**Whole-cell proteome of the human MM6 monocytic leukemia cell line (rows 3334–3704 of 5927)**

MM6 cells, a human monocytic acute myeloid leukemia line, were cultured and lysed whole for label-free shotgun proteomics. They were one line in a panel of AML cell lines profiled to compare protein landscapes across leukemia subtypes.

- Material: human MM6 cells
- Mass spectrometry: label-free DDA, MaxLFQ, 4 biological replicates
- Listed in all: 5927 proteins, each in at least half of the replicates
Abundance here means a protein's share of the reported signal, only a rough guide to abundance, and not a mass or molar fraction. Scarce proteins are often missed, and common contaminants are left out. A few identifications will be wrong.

| rank | gene | abundance (ppm) |
| --- | --- | --- |
| 3334 | COQ8A | 27 |
| 3335 | CAST | 27 |
| 3336 | EVL | 27 |
| 3337 | MTM1 | 27 |
| 3338 | DUSP23 | 27 |
| 3339 | DMAP1 | 27 |
| 3340 | SZRD1 | 27 |
| 3341 | MLKL | 27 |
| 3342 | CGAS | 27 |
| 3343 | C2CD5 | 27 |
| 3344 | CHMP4A | 27 |
| 3345 | RMND5A | 27 |
| 3346 | UBFD1 | 27 |
| 3347 | CNTRL | 27 |
| 3348 | EPN1 | 27 |
| 3349 | FTO | 27 |
| 3350 | ACTR10 | 26 |
| 3351 | ZFP36L2 | 26 |
| 3352 | KNOP1 | 26 |
| 3353 | NGLY1 | 26 |
| 3354 | MRPL23 | 26 |
| 3355 | PGGT1B | 26 |
| 3356 | IST1 | 26 |
| 3357 | TEX30 | 26 |
| 3358 | DNAJC17 | 26 |
| 3359 | TFCP2 | 26 |
| 3360 | IMP4 | 26 |
| 3361 | CD151 | 26 |
| 3362 | ITPR2 | 26 |
| 3363 | CTSL | 26 |
| 3364 | BACC1 | 26 |
| 3365 | EIF1AD | 26 |
| 3366 | PCYOX1 | 26 |
| 3367 | SLBP | 26 |
| 3368 | ACSF3 | 26 |
| 3369 | RABGAP1 | 26 |
| 3370 | HSF1 | 26 |
| 3371 | TXNRD2 | 26 |
| 3372 | ANKRD27 | 26 |
| 3373 | NUDCD2 | 26 |
| 3374 | MAGED2 | 26 |
| 3375 | CPNE8 | 26 |
| 3376 | POM121 | 26 |
| 3377 | DNAJC5 | 26 |
| 3378 | WASHC4 | 26 |
| 3379 | SIRT2 | 26 |
| 3380 | BUB1B | 26 |
| 3381 | NDUFA7 | 26 |
| 3382 | NDUFS5 | 26 |
| 3383 | NOA1 | 26 |
| 3384 | IRF5 | 26 |
| 3385 | TERF2IP | 26 |
| 3386 | ANAPC7 | 26 |
| 3387 | PHKA2 | 26 |
| 3388 | CREBBP | 26 |
| 3389 | TIMM23/TIMM23B | 26 |
| 3390 | CHMP2A | 26 |
| 3391 | TLE3 | 26 |
| 3392 | FBXO30 | 26 |
| 3393 | MRPS15 | 26 |
| 3394 | MED12 | 26 |
| 3395 | RNASE3 | 26 |
| 3396 | ARPP19 | 26 |
| 3397 | JAGN1 | 26 |
| 3398 | STRN3 | 26 |
| 3399 | CHD7 | 26 |
| 3400 | ERAL1 | 26 |
| 3401 | CHMP1A | 26 |
| 3402 | MRRF | 26 |
| 3403 | ACADSB | 26 |
| 3404 | MRPS18B | 26 |
| 3405 | SCARB1 | 26 |
| 3406 | EIF4E2 | 26 |
| 3407 | GCC2 | 25 |
| 3408 | ENO2 | 25 |
| 3409 | DNAJC10 | 25 |
| 3410 | TAF6 | 25 |
| 3411 | URI1 | 25 |
| 3412 | MAPRE2 | 25 |
| 3413 | KGD4 | 25 |
| 3414 | RAB11B | 25 |
| 3415 | LRRC8D | 25 |
| 3416 | CHPF2 | 25 |
| 3417 | EED | 25 |
| 3418 | CHMP5 | 25 |
| 3419 | DUSP12 | 25 |
| 3420 | MCCC1 | 25 |
| 3421 | RBKS | 25 |
| 3422 | SRBD1 | 25 |
| 3423 | LIN7C | 25 |
| 3424 | MTCL2 | 25 |
| 3425 | TRAFD1 | 25 |
| 3426 | AAGAB | 25 |
| 3427 | ISOC1 | 25 |
| 3428 | UBR2 | 25 |
| 3429 | MRPL18 | 25 |
| 3430 | ARF5 | 25 |
| 3431 | CMTR1 | 25 |
| 3432 | ZGPAT | 25 |
| 3433 | RAB5A | 25 |
| 3434 | CST7 | 25 |
| 3435 | NADSYN1 | 25 |
| 3436 | DDX55 | 25 |
| 3437 | PIH1D1 | 25 |
| 3438 | TAB1 | 25 |
| 3439 | PITPNC1 | 25 |
| 3440 | NUF2 | 25 |
| 3441 | SLMAP | 25 |
| 3442 | COMMD5 | 25 |
| 3443 | PPP1CC | 25 |
| 3444 | TRIM56 | 25 |
| 3445 | LANCL1 | 25 |
| 3446 | CD82 | 25 |
| 3447 | AVEN | 25 |
| 3448 | PLEKHO2 | 25 |
| 3449 | DCTN4 | 25 |
| 3450 | CENPC | 25 |
| 3451 | COMMD1 | 25 |
| 3452 | PPM1F | 25 |
| 3453 | EFL1 | 25 |
| 3454 | NLE1 | 25 |
| 3455 | MTRR | 25 |
| 3456 | CPSF4 | 25 |
| 3457 | INTS6 | 25 |
| 3458 | NDST1 | 25 |
| 3459 | CRELD2 | 25 |
| 3460 | SYNRG | 25 |
| 3461 | PRKAR2B | 25 |
| 3462 | NCBP3 | 25 |
| 3463 | TRAPPC12 | 25 |
| 3464 | CAMSAP1 | 25 |
| 3465 | INTS14 | 25 |
| 3466 | GCFC2 | 25 |
| 3467 | HSBP1 | 25 |
| 3468 | TRAPPC11 | 25 |
| 3469 | PHF10 | 24 |
| 3470 | GOLT1B | 24 |
| 3471 | BLOC1S5 | 24 |
| 3472 | CNN3 | 24 |
| 3473 | RNASEL | 24 |
| 3474 | PRXL2A | 24 |
| 3475 | TOR4A | 24 |
| 3476 | TDP2 | 24 |
| 3477 | ARMCX3 | 24 |
| 3478 | CPNE3 | 24 |
| 3479 | FIBP | 24 |
| 3480 | TRMT5 | 24 |
| 3481 | KIAA1143 | 24 |
| 3482 | PINX1 | 24 |
| 3483 | SMG1 | 24 |
| 3484 | OSBPL9 | 24 |
| 3485 | GTF2E1 | 24 |
| 3486 | PEX3 | 24 |
| 3487 | ALKBH5 | 24 |
| 3488 | VAMP3 | 24 |
| 3489 | FOXRED1 | 24 |
| 3490 | KDM2A | 24 |
| 3491 | ACOT9 | 24 |
| 3492 | BLM | 24 |
| 3493 | MRPL40 | 24 |
| 3494 | LRWD1 | 24 |
| 3495 | LNPK | 24 |
| 3496 | METTL1 | 24 |
| 3497 | MRPS35 | 24 |
| 3498 | CRAT | 24 |
| 3499 | TRAPPC5 | 24 |
| 3500 | RPL26L1 | 24 |
| 3501 | EXOSC7 | 24 |
| 3502 | PNKP | 24 |
| 3503 | SLC25A20 | 24 |
| 3504 | NFKBIB | 24 |
| 3505 | MTR | 24 |
| 3506 | DHFR | 24 |
| 3507 | NT5C | 24 |
| 3508 | TAF4 | 24 |
| 3509 | NIPSNAP1 | 24 |
| 3510 | NDUFA2 | 24 |
| 3511 | GGA1 | 24 |
| 3512 | COA6 | 24 |
| 3513 | PNO1 | 24 |
| 3514 | TMEM87A | 24 |
| 3515 | MFSD1 | 24 |
| 3516 | NDUFB4 | 24 |
| 3517 | SHKBP1 | 24 |
| 3518 | PHAX | 24 |
| 3519 | PPP6R2 | 24 |
| 3520 | HIRIP3 | 24 |
| 3521 | NPC1 | 24 |
| 3522 | ANKRD22 | 24 |
| 3523 | VAC14 | 24 |
| 3524 | CD46 | 24 |
| 3525 | NELFE | 24 |
| 3526 | POLR3A | 24 |
| 3527 | HMG20A | 24 |
| 3528 | OARD1 | 24 |
| 3529 | UFM1 | 24 |
| 3530 | COX6A1 | 24 |
| 3531 | PAK1 | 24 |
| 3532 | SCD | 24 |
| 3533 | SMARCAD1 | 23 |
| 3534 | KAT8 | 23 |
| 3535 | TRMT61A | 23 |
| 3536 | MRPL48 | 23 |
| 3537 | COMMD8 | 23 |
| 3538 | NUBP1 | 23 |
| 3539 | ZNF787 | 23 |
| 3540 | NCEH1 | 23 |
| 3541 | MAK16 | 23 |
| 3542 | Mgu | 23 |
| 3543 | GLMN | 23 |
| 3544 | INSR | 23 |
| 3545 | ANKLE2 | 23 |
| 3546 | GHITM | 23 |
| 3547 | SCO2 | 23 |
| 3548 | NOP53 | 23 |
| 3549 | MSH3 | 23 |
| 3550 | TOR3A | 23 |
| 3551 | UTP11 | 23 |
| 3552 | MGMT | 23 |
| 3553 | GDI1 | 23 |
| 3554 | MAX | 23 |
| 3555 | CANT1 | 23 |
| 3556 | OPA3 | 23 |
| 3557 | POLR1G | 23 |
| 3558 | SMIM12 | 23 |
| 3559 | SEC11C | 23 |
| 3560 | NCK1 | 23 |
| 3561 | NDUFB7 | 23 |
| 3562 | HPF1 | 23 |
| 3563 | MRPL28 | 23 |
| 3564 | MRPL20 | 23 |
| 3565 | ECI2 | 23 |
| 3566 | GPAA1 | 23 |
| 3567 | CHMP2B | 23 |
| 3568 | Q6ZSR9 | 23 |
| 3569 | SPC25 | 23 |
| 3570 | TIMELESS | 23 |
| 3571 | NSUN4 | 23 |
| 3572 | WDR70 | 23 |
| 3573 | CARD9 | 23 |
| 3574 | ZZEF1 | 23 |
| 3575 | ALDH6A1 | 23 |
| 3576 | DDHD2 | 23 |
| 3577 | SLC44A1 | 23 |
| 3578 | LYSMD2 | 23 |
| 3579 | TIMM21 | 23 |
| 3580 | ACSS2 | 23 |
| 3581 | TMEM167A | 23 |
| 3582 | VTI1B | 23 |
| 3583 | IMPACT | 23 |
| 3584 | NDUFS4 | 23 |
| 3585 | RRAGC | 23 |
| 3586 | VMA21 | 23 |
| 3587 | MAEA | 23 |
| 3588 | RABEP1 | 23 |
| 3589 | DCTN3 | 23 |
| 3590 | LPCAT2 | 23 |
| 3591 | URM1 | 23 |
| 3592 | MAPK3 | 23 |
| 3593 | CDK5RAP3 | 23 |
| 3594 | POGLUT1 | 23 |
| 3595 | MT2A/MT1G | 23 |
| 3596 | XRN1 | 23 |
| 3597 | ZMAT2 | 23 |
| 3598 | PI4KB | 23 |
| 3599 | MKLN1 | 23 |
| 3600 | GEMIN2 | 23 |
| 3601 | EP400 | 23 |
| 3602 | NCOR2 | 23 |
| 3603 | CCNA2 | 23 |
| 3604 | VPS26A | 23 |
| 3605 | GHDC | 23 |
| 3606 | PIAS1 | 23 |
| 3607 | PREPL | 22 |
| 3608 | ORC5 | 22 |
| 3609 | ABT1 | 22 |
| 3610 | ERBIN | 22 |
| 3611 | ALG5 | 22 |
| 3612 | SLC4A7 | 22 |
| 3613 | RENBP | 22 |
| 3614 | CEP85 | 22 |
| 3615 | CERS6 | 22 |
| 3616 | LYPLAL1 | 22 |
| 3617 | EXOC6 | 22 |
| 3618 | ELF1 | 22 |
| 3619 | RPUSD4 | 22 |
| 3620 | TRMT11 | 22 |
| 3621 | SYVN1 | 22 |
| 3622 | HACD2 | 22 |
| 3623 | NSD2 | 22 |
| 3624 | NAA20 | 22 |
| 3625 | RPS6KB1 | 22 |
| 3626 | CPNE2 | 22 |
| 3627 | MYO1C | 22 |
| 3628 | SDHC | 22 |
| 3629 | UPF3B | 22 |
| 3630 | SLC19A1 | 22 |
| 3631 | TRIM65 | 22 |
| 3632 | TDRD7 | 22 |
| 3633 | MARS2 | 22 |
| 3634 | NSA2 | 22 |
| 3635 | LMAN2L | 22 |
| 3636 | TMEM165 | 22 |
| 3637 | NUDT4 | 22 |
| 3638 | NUDT2 | 22 |
| 3639 | UBE2A | 22 |
| 3640 | ZNF281 | 22 |
| 3641 | RNF123 | 22 |
| 3642 | RMND1 | 22 |
| 3643 | HELZ | 22 |
| 3644 | PTTG1IP | 22 |
| 3645 | QRSL1 | 22 |
| 3646 | PI4K2A | 22 |
| 3647 | CTSH | 22 |
| 3648 | COG7 | 22 |
| 3649 | VPS72 | 22 |
| 3650 | KIF13B | 22 |
| 3651 | PLS1 | 22 |
| 3652 | AGA | 22 |
| 3653 | DUS1L | 22 |
| 3654 | RCL1 | 22 |
| 3655 | RIDA | 22 |
| 3656 | DBT | 22 |
| 3657 | TMX4 | 22 |
| 3658 | CCZ1/CCZ1B | 22 |
| 3659 | ARFIP2 | 22 |
| 3660 | SCAF1 | 22 |
| 3661 | ISG15 | 22 |
| 3662 | NT5DC2 | 22 |
| 3663 | UNK | 22 |
| 3664 | MCM3AP | 22 |
| 3665 | SMC6 | 22 |
| 3666 | PCLAF | 22 |
| 3667 | NXT2 | 22 |
| 3668 | AURKA | 22 |
| 3669 | VPS51 | 22 |
| 3670 | SDF2 | 22 |
| 3671 | GUK1 | 22 |
| 3672 | PARP14 | 21 |
| 3673 | SCAP | 21 |
| 3674 | SMAD2 | 21 |
| 3675 | GATB | 21 |
| 3676 | CEP55 | 21 |
| 3677 | MYD88 | 21 |
| 3678 | B3GAT3 | 21 |
| 3679 | MAP7 | 21 |
| 3680 | DEGS1 | 21 |
| 3681 | MNAT1 | 21 |
| 3682 | PPIL3 | 21 |
| 3683 | CDKN2C | 21 |
| 3684 | ATAD2B | 21 |
| 3685 | EEF2K | 21 |
| 3686 | EMC8 | 21 |
| 3687 | IER3IP1 | 21 |
| 3688 | TOPBP1 | 21 |
| 3689 | CNOT4 | 21 |
| 3690 | SLU7 | 21 |
| 3691 | DHRS7 | 21 |
| 3692 | IL17RA | 21 |
| 3693 | RASA2 | 21 |
| 3694 | SASH1 | 21 |
| 3695 | ANTXR2 | 21 |
| 3696 | LMO7 | 21 |
| 3697 | MBD2 | 21 |
| 3698 | ANAPC4 | 21 |
| 3699 | SLC43A3 | 21 |
| 3700 | RUNX1 | 21 |
| 3701 | USP16 | 21 |
| 3702 | CENPB | 21 |
| 3703 | TOM1 | 21 |
| 3704 | PPP2R5E | 21 |